# APEH Acyl-peptide hydrolase, Gallus gallus

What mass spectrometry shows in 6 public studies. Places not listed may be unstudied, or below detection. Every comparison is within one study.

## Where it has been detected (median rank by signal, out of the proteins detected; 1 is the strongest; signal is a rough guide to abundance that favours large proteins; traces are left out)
- liver; #560 of 5300 (1 study)
- midbrain; #1200 of 5800 (1 study)
- bursa of Fabricius (Gallus gallus with Reticuloendotheliosis virus); #1400 of 5600 (1 study)
- DT40 cells; #2200 of 6100 (1 study)
- chondrogenic micromass culture; #2200 of 5900 (1 study)
- brain; #2700 of 6300 (1 study)

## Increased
- chondrogenic micromass cultures from chicken embryonic limb bud chondroprogenitor cells | day 15 vs day 1 of chondrogenic culture | 1.6x (n=3)
- chondrogenic micromass cultures from chicken embryonic limb bud chondroprogenitor cells | day 6 vs day 1 of chondrogenic culture | 1.8x (n=3)